== CD248 CD248 molecule, Canis lupus ==

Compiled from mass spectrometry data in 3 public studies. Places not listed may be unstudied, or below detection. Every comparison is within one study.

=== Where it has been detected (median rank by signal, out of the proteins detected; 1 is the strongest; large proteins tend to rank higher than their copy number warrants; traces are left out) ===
- cerebrospinal fluid | rank 500 of 1000 (1 study)
- mammary tumor | rank 1100 of 2000 (1 study)

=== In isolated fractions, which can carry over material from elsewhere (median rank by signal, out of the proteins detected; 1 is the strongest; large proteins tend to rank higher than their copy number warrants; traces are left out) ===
- adipose-derived mesenchymal stem cells, culture medium | rank 230 of 770 (1 study)
- cerebrospinal fluid, SEC fraction 5 | rank 330 of 1200 (1 study)

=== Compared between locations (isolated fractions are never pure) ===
- pooled cerebrospinal fluid from dogs | SEC fraction 3 vs SEC fraction 5 | 2.5x lower (n=3)